== Carbonate-extracted integral membrane proteins of adult mouse urinary bladder (1 to 230 of 1843) ==

Total membranes from adult mouse bladder were treated with sodium carbonate at pH 11, leaving mostly integral membrane proteins. These were solubilized, run briefly on a gel, digested with trypsin and analysed by LC-MS/MS. The study focused on calcium-transporting proteins in different organs.

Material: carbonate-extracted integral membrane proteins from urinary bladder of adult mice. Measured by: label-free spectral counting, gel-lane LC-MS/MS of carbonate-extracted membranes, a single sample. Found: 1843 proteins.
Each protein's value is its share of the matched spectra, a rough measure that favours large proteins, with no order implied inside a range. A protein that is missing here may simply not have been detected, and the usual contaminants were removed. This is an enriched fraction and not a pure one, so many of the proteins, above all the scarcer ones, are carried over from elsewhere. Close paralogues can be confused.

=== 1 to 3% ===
Myosin-11 (Myh11): usual location: melanosome and cytoplasm.

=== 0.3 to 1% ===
Actin, aortic smooth muscle (Acta2): usual location: cytoplasm and cytoskeleton; Actin, cytoplasmic 1 (Actb): usual location: cytoplasm and cytoskeleton; AHNAK nucleoprotein (Ahnak); Sarcoplasmic/endoplasmic reticulum calcium ATPase 2 (Atp2a2): usual location: endoplasmic reticulum and sarcoplasmic reticulum membrane; Clathrin heavy chain 1 (Cltc): usual location: cytoplasmic vesicle membrane and membrane; Collagen alpha-1(VI) chain (Col6a1): usual location: secreted and extracellular space; Collagen alpha-3(VI) chain (Col6a3); Desmin (Des): usual location: cytoplasm and myofibril; Filamin-A (Flna): usual location: cytoplasm and cell cortex; Filamin-C (Flnc): usual location: cytoplasm and membrane; Flavin-containing monooxygenase 5 (Fmo5): usual location: microsome membrane and endoplasmic reticulum; Fibronectin (Fn1): usual location: secreted and extracellular space; Glyceraldehyde-3-phosphate dehydrogenase (Gapdh): usual location: cytoplasm and cytosol; Basement membrane-specific heparan sulfate proteoglycan core protein (Hspg2): usual location: secreted and extracellular space; MICOS complex subunit Mic60 (Immt): usual location: mitochondrion; Keratin, type II cytoskeletal 8 (Krt8): usual location: cytoplasm and nucleus; Myosin-9 (Myh9): usual location: cytoplasm and cytoskeleton.
Myoferlin (Myof): usual location: cell membrane and nucleus; Plectin (Plec): usual location: cytoplasm and cytoskeleton; ADP/ATP translocase 1 (Slc25a4): usual location: mitochondrion and membrane; Spectrin alpha chain, non-erythrocytic 1 (Sptan1): usual location: cytoplasm and cytoskeleton; Spectrin beta chain, non-erythrocytic 1 (Sptbn1): usual location: cytoplasm and cytoskeleton; Synemin (Synm): usual location: cytoplasm and cytoskeleton; Talin-1 (Tln1): usual location: cell projection and ruffle membrane.

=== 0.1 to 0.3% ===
ATP-binding cassette sub-family D member 3 (Abcd3): usual location: peroxisome; Lysophosphatidylserine lipase ABHD12 (Abhd12): usual location: endoplasmic reticulum and mitochondrion; 3-ketoacyl-CoA thiolase, mitochondrial (Acaa2): usual location: mitochondrion; Long-chain specific acyl-CoA dehydrogenase, mitochondrial (Acadl): usual location: mitochondrion; Very long-chain specific acyl-CoA dehydrogenase, mitochondrial (Acadvl): usual location: mitochondrion; Acetyl-CoA acetyltransferase, mitochondrial (Acat1): usual location: mitochondrion; Aconitate hydratase, mitochondrial (Aco2): usual location: mitochondrion; Long-chain-fatty-acid--CoA ligase 1 (Acsl1): usual location: mitochondrion and peroxisome; Alpha-actinin-1 (Actn1): usual location: cytoplasm and cytoskeleton; Alpha-actinin-4 (Actn4): usual location: nucleus and cytoplasm; Mitochondrial inner membrane m-AAA protease component AFG3L2 (Afg3l2): usual location: mitochondrion; Apoptosis-inducing factor 1, mitochondrial (Aifm1): usual location: mitochondrion and cytoplasm; Albumin (Alb): usual location: secreted; Aldehyde dehydrogenase, mitochondrial (Aldh2): usual location: mitochondrion.
Aldehyde dehydrogenase family 3 member A2 (Aldh3a2): usual location: membrane and microsome membrane; Fructose-bisphosphate aldolase A (Aldoa): usual location: cytoplasm and myofibril; Anoctamin-10 (Ano10): usual location: cell membrane; Aminopeptidase N (Anpep): usual location: cell membrane; Annexin A2 (Anxa2): usual location: secreted and extracellular space; Annexin A6 (Anxa6): usual location: cytoplasm and melanosome; Amine oxidase [copper-containing] 3 (Aoc3): usual location: cell membrane; Aspartyl/asparaginyl beta-hydroxylase (Asph): usual location: endoplasmic reticulum and sarcoplasmic reticulum membrane; ATPase family AAA domain-containing protein 3A (Atad3a): usual location: mitochondrion; Atlastin-3 (Atl3): usual location: endoplasmic reticulum; Endoplasmic reticulum transmembrane helix translocase (Atp13a1): usual location: endoplasmic reticulum; Sodium/potassium-transporting ATPase subunit alpha-1 (Atp1a1): usual location: cell membrane and basolateral cell membrane; Sarcoplasmic/endoplasmic reticulum calcium ATPase 1 (Atp2a1): usual location: endoplasmic reticulum and sarcoplasmic reticulum membrane; Plasma membrane calcium-transporting ATPase 1 (Atp2b1): usual location: cell membrane and basolateral cell membrane.
Plasma membrane calcium-transporting ATPase 4 (Atp2b4): usual location: membrane and cell projection; ATP synthase F(1) complex subunit alpha, mitochondrial (Atp5f1a): usual location: mitochondrion and cell membrane; ATP synthase F(1) complex catalytic subunit beta, mitochondrial (Atp5f1b): usual location: mitochondrion; ATP synthase peripheral stalk subunit b, mitochondrial (Atp5pb): usual location: mitochondrion; Biglycan (Bgn): usual location: secreted and extracellular space; Complement C3 (C3): usual location: secreted and cell surface; Voltage-dependent calcium channel subunit alpha-2/delta-1 (Cacna2d1): usual location: membrane and cell membrane; Caldesmon 1 (Cald1); Calnexin (Canx): usual location: endoplasmic reticulum and mitochondrion; Calpain-5 (Capn5); Caveolae-associated protein 1 (Cavin1): usual location: membrane and caveola; Cytoskeleton-associated protein 4 (Ckap4): usual location: endoplasmic reticulum and cell membrane; Creatine kinase B-type (Ckb): usual location: cytoplasm and cytosol; Calponin-1 (Cnn1).
Collagen alpha-1(XII) chain (Col12a1): usual location: secreted and extracellular space; Collagen alpha-2(VI) chain (Col6a2): usual location: secreted and extracellular space; Cytochrome c oxidase subunit 4 isoform 1, mitochondrial (Cox4i1): usual location: mitochondrion; Carnitine O-palmitoyltransferase 1, liver isoform (Cpt1a): usual location: mitochondrion; Cysteine and glycine-rich protein 1 (Csrp1): usual location: nucleus; Catenin alpha-1 (Ctnna1): usual location: cytoplasm and cytoskeleton; NADH-cytochrome b5 reductase 3 (Cyb5r3): usual location: endoplasmic reticulum and mitochondrion; Cytochrome c1, heme protein, mitochondrial (Cyc1): usual location: mitochondrion; Dihydrolipoyllysine-residue acetyltransferase component of pyruvate dehydrogenase complex, mitochondrial (Dlat): usual location: mitochondrion; Dystrophin (Dmd): usual location: cell membrane and sarcolemma; DnaJ homolog subfamily C member 11 (Dnajc11): usual location: mitochondrion; Cytoplasmic dynein 1 heavy chain 1 (Dync1h1): usual location: cytoplasm and cytoskeleton; Elongation factor 1-alpha 1 (Eef1a1): usual location: cytoplasm and nucleus; Elongation factor 2 (Eef2): usual location: cytoplasm and nucleus.
EH domain-containing protein 2 (Ehd2): usual location: cell membrane and membrane; ER membrane protein complex subunit 1 (Emc1): usual location: endoplasmic reticulum; Epoxide hydrolase 1 (Ephx1): usual location: microsome membrane and endoplasmic reticulum; Erlin-2 (Erlin2): usual location: endoplasmic reticulum; Endoplasmic reticulum metallopeptidase 1 (Ermp1): usual location: endoplasmic reticulum; Extended synaptotagmin-1 (Esyt1): usual location: endoplasmic reticulum and cell membrane; Electron transfer flavoprotein-ubiquinone oxidoreductase, mitochondrial (Etfdh): usual location: mitochondrion; Fatty acid synthase (Fasn): usual location: cytoplasm and melanosome; Fer-1-like protein 4 (Fer1l4): usual location: membrane; Fermitin family homolog 2 (Fermt2): usual location: cytoplasm and cell cortex; Four and a half LIM domains protein 1 (Fhl1): usual location: cytoplasm and nucleus; Filamin-B (Flnb): usual location: cytoplasm and cell cortex; Flotillin-1 (Flot1): usual location: cell membrane and endosome; Dimethylaniline monooxygenase [N-oxide-forming] 2 (Fmo2): usual location: microsome membrane and endoplasmic reticulum.
Golgi apparatus protein 1 (Glg1): usual location: cell membrane and Golgi; Glutamate dehydrogenase 1, mitochondrial (Glud1): usual location: mitochondrion and endoplasmic reticulum; Guanine nucleotide-binding protein G(i) subunit alpha-2 (Gnai2): usual location: cytoplasm and cytoskeleton; Glycerol-3-phosphate dehydrogenase, mitochondrial (Gpd2): usual location: mitochondrion; Gelsolin (Gsn): usual location: cytoplasm and cytoskeleton; Glutathione S-transferase Mu 1 (Gstm1): usual location: cytoplasm; Histone H2B type 1-C/E/G (H2bc4): usual location: nucleus and chromosome; Histone H3.3 (H3-3a): usual location: nucleus and chromosome; Histone H4 (H4c1): usual location: nucleus and chromosome; Trifunctional enzyme subunit alpha, mitochondrial (Hadha): usual location: mitochondrion; Trifunctional enzyme subunit beta, mitochondrial (Hadhb): usual location: mitochondrion and endoplasmic reticulum; Hexokinase-1 (Hk1): usual location: mitochondrion and cytoplasm; Heat shock protein HSP 90-beta (Hsp90ab1): usual location: cytoplasm and melanosome; Endoplasmin (Hsp90b1): usual location: endoplasmic reticulum and sarcoplasmic reticulum lumen.
Heat shock 70 kDa protein 1B (Hspa1b): usual location: cytoplasm and cytoskeleton; Endoplasmic reticulum chaperone BiP (Hspa5): usual location: endoplasmic reticulum and melanosome; Heat shock cognate 71 kDa protein (Hspa8): usual location: cytoplasm and melanosome; Stress-70 protein, mitochondrial (Hspa9): usual location: mitochondrion and nucleus; 60 kDa heat shock protein, mitochondrial (Hspd1): usual location: mitochondrion; Cation-independent mannose-6-phosphate receptor (Igf2r): usual location: Golgi and endosome membrane; Scaffold protein ILK (Ilk): usual location: cell junction and focal adhesion; Ras GTPase-activating-like protein IQGAP1 (Iqgap1): usual location: cell membrane and nucleus; Inositol 1,4,5-triphosphate receptor associated 1 (Irag1): usual location: membrane and cytoplasm; Integrin alpha-1 (Itga1): usual location: membrane; Integrin alpha-5 (Itga5): usual location: cell membrane and cell junction; Integrin alpha-V (Itgav): usual location: cell membrane and cell junction; Integrin beta-1 (Itgb1): usual location: cell membrane and cell projection; Integrin beta-4 (Itgb4): usual location: cell membrane and cell junction.
Inositol 1,4,5-trisphosphate-gated calcium channel ITPR1 (Itpr1): usual location: endoplasmic reticulum and cytoplasmic vesicle; Keratin, type I cytoskeletal 18 (Krt18): usual location: nucleus and cytoplasm; Keratin, type I cytoskeletal 19 (Krt19); Keratin, type I cytoskeletal 20 (Krt20); Keratin, type II cytoskeletal 7 (Krt7); Kinectin (Ktn1): usual location: endoplasmic reticulum; Laminin subunit alpha-4 (Lama4): usual location: secreted and extracellular space; Laminin subunit alpha-5 (Lama5): usual location: secreted and extracellular space; Laminin subunit beta-1 (Lamb1): usual location: secreted and extracellular space; Laminin subunit beta-2 (Lamb2): usual location: secreted and extracellular space; Laminin subunit gamma-1 (Lamc1): usual location: secreted and extracellular space; Mitochondrial proton/calcium exchanger protein (Letm1): usual location: mitochondrion; Prelamin-A/C (Lmna): usual location: nucleus and nucleoplasm; Lamin-B1 (Lmnb1): usual location: nucleus.
Lamin-B2 (Lmnb2): usual location: nucleus; Lipoma-preferred partner homolog (Lpp): usual location: nucleus and cytoplasm; Prolow-density lipoprotein receptor-related protein 1 (Lrp1): usual location: cell membrane and membrane; Amine oxidase [flavin-containing] A (Maoa): usual location: mitochondrion; Cell surface glycoprotein MUC18 (Mcam): usual location: membrane; Calcium uniporter protein, mitochondrial (Mcu): usual location: mitochondrion; Microsomal glutathione S-transferase 1 (Mgst1): usual location: endoplasmic reticulum and mitochondrion; Macrophage mannose receptor 1 (Mrc1): usual location: endosome membrane and cell membrane; Moesin (Msn): usual location: cell membrane and cytoplasm; Mitochondrial amidoxime reducing component 2 (Mtarc2): usual location: mitochondrion and peroxisome; Mitochondrial carrier homolog 2 (Mtch2): usual location: mitochondrion; Myosin light chain kinase, smooth muscle (Mylk): usual location: cytoplasm and cell projection; Unconventional myosin-Ic (Myo1c): usual location: cytoplasm and nucleus; NADH dehydrogenase [ubiquinone] 1 alpha subcomplex subunit 10, mitochondrial (Ndufa10): usual location: mitochondrion.
NADH dehydrogenase [ubiquinone] 1 alpha subcomplex subunit 9, mitochondrial (Ndufa9): usual location: mitochondrion; NADH-ubiquinone oxidoreductase 75 kDa subunit, mitochondrial (Ndufs1): usual location: mitochondrion; NADH dehydrogenase [ubiquinone] iron-sulfur protein 2, mitochondrial (Ndufs2): usual location: mitochondrion; NADH dehydrogenase [ubiquinone] flavoprotein 1, mitochondrial (Ndufv1): usual location: mitochondrion; Protein Niban 1 (Niban1): usual location: cytoplasm and membrane; Nidogen-1 (Nid1): usual location: secreted and extracellular space; Nidogen-2 (Nid2): usual location: secreted and extracellular space; NAD(P) transhydrogenase, mitochondrial (Nnt): usual location: mitochondrion; BOS complex subunit NOMO1 (Nomo1): usual location: endoplasmic reticulum; 2-oxoglutarate dehydrogenase complex component E1 (Ogdh): usual location: mitochondrion and nucleus; Dynamin-like GTPase OPA1, mitochondrial (Opa1): usual location: mitochondrion; Protein disulfide-isomerase (P4hb): usual location: endoplasmic reticulum and melanosome; Pyruvate carboxylase, mitochondrial (Pc): usual location: mitochondrion; Prenylcysteine oxidase 1 (Pcyox1): usual location: lysosome.
Protein disulfide-isomerase A3 (Pdia3): usual location: endoplasmic reticulum and melanosome; ATP-dependent 6-phosphofructokinase, platelet type (Pfkp): usual location: cytoplasm; Phosphoglucomutase-like protein 5 (Pgm5): usual location: cell junction and adherens junction; Prohibitin 1 (Phb1): usual location: mitochondrion and nucleus; Prohibitin-2 (Phb2): usual location: mitochondrion and cytoplasm; Pyruvate kinase PKM (Pkm): usual location: cytoplasm and nucleus; Perilipin-4 (Plin4): usual location: cell membrane and cytoplasm; Plexin-B2 (Plxnb2): usual location: cell membrane; NADPH--cytochrome P450 reductase (Por): usual location: endoplasmic reticulum; Periostin (Postn): usual location: Golgi and secreted; Periplakin (Ppl): usual location: cell junction and desmosome; Prostacyclin synthase (Ptgis): usual location: endoplasmic reticulum; Glycogen phosphorylase, brain form (Pygb); Ras-related protein Rab-14 (Rab14): usual location: recycling endosome and early endosome membrane.
Large ribosomal subunit protein uL4 (Rpl4): usual location: cytoplasm; Large ribosomal subunit protein uL30 (Rpl7): usual location: cytoplasm; Dolichyl-diphosphooligosaccharide--protein glycosyltransferase subunit 1 (Rpn1): usual location: endoplasmic reticulum; Dolichyl-diphosphooligosaccharide--protein glycosyltransferase subunit 2 (Rpn2): usual location: endoplasmic reticulum; Ribosome-binding protein 1 (Rrbp1): usual location: endoplasmic reticulum; Reticulon-4 (Rtn4): usual location: endoplasmic reticulum and cell membrane; Phosphatidylinositol-3-phosphatase SAC1 (Sacm1l): usual location: endoplasmic reticulum and Golgi; Sorting and assembly machinery component 50 homolog (Samm50): usual location: mitochondrion and cytoplasm; Succinate dehydrogenase [ubiquinone] flavoprotein subunit, mitochondrial (Sdha): usual location: mitochondrion; Serpin H1 (Serpinh1): usual location: endoplasmic reticulum; Sphingosine-1-phosphate lyase 1 (Sgpl1): usual location: endoplasmic reticulum; Mitochondrial 2-oxoglutarate/malate carrier protein (Slc25a11): usual location: mitochondrion; Electrogenic aspartate/glutamate antiporter SLC25A12, mitochondrial (Slc25a12): usual location: mitochondrion; Mitochondrial adenyl nucleotide antiporter SLC25A24 (Slc25a24): usual location: mitochondrion.
Solute carrier family 25 member 3 (Slc25a3): usual location: mitochondrion; ADP/ATP translocase 2 (Slc25a5): usual location: mitochondrion and membrane; Band 3 anion transport protein (Slc4a1): usual location: cell membrane and basolateral cell membrane; Sarcolemmal membrane-associated protein (Slmap): usual location: cell membrane and sarcolemma; Smoothelin (Smtn): usual location: cytoplasm and cytoskeleton; Sulfide:quinone oxidoreductase, mitochondrial (Sqor): usual location: mitochondrion; Transgelin (Tagln): usual location: cytoplasm; Transforming growth factor-beta-induced protein ig-h3 (Tgfbi): usual location: secreted and extracellular space; Protein-glutamine gamma-glutamyltransferase 2 (Tgm2): usual location: cytoplasm and cytosol; Tubulointerstitial nephritis antigen-like (Tinagl1): usual location: secreted; Transketolase (Tkt); Transmembrane protein 43 (Tmem43): usual location: endoplasmic reticulum and nucleus; Tenascin (Tnc): usual location: secreted and extracellular space; Tensin-1 (Tns1): usual location: cell surface and cell junction.
Mitochondrial import receptor subunit TOM70 (Tomm70): usual location: mitochondrion; Tubulin alpha-1B chain (Tuba1b): usual location: cytoplasm and cytoskeleton; Tubulin beta-4B chain (Tubb4b): usual location: cytoplasm and cytoskeleton; Elongation factor Tu, mitochondrial (Tufm): usual location: mitochondrion; Ubiquitin-like modifier-activating enzyme 1 (Uba1): usual location: cytoplasm and mitochondrion; UDP-glucuronosyltransferase 1A6 (Ugt1a6): usual location: microsome and endoplasmic reticulum; UDP-glucuronosyltransferase 1A7 (Ugt1a7): usual location: endoplasmic reticulum; Uroplakin-1a (Upk1a): usual location: membrane; Uroplakin-1b (Upk1b): usual location: membrane; Cytochrome b-c1 complex subunit 1, mitochondrial (Uqcrc1): usual location: mitochondrion; Cytochrome b-c1 complex subunit 2, mitochondrial (Uqcrc2): usual location: mitochondrion; Synaptic vesicle membrane protein VAT-1 homolog (Vat1): usual location: cytoplasm and mitochondrion; Vinculin (Vcl): usual location: cell membrane and cell junction; Transitional endoplasmic reticulum ATPase (Vcp): usual location: cytoplasm and cytosol.
Non-selective voltage-gated ion channel VDAC1 (Vdac1): usual location: mitochondrion and cell membrane; Non-selective voltage-gated ion channel VDAC2 (Vdac2): usual location: mitochondrion and membrane; Vimentin (Vim): usual location: cytoplasm and cytoskeleton.

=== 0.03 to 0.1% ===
Flotillin-2 (Flot2): usual location: cell membrane and membrane; Estradiol 17-beta-dehydrogenase 11 (Hsd17b11): usual location: endoplasmic reticulum and lipid droplet; Integrin alpha-7 (Itga7): usual location: membrane; PDZ and LIM domain protein 7 (Pdlim7): usual location: cytoplasm and cytoskeleton; Ubiquitin-ribosomal protein eS31 fusion protein (Rps27a): usual location: cytoplasm and nucleus; Vesicle-associated membrane protein-associated protein A (Vapa): usual location: endoplasmic reticulum and cell membrane.

Smooth muscle proteins of the bladder wall lead the list: smooth muscle myosin (Myh11), desmin and smooth muscle actin. Keratins 8, 18 and 7 come from the urothelium lining the bladder. Much cytoskeletal and extracellular matrix material, including filamin and collagen VI, remains after the carbonate wash.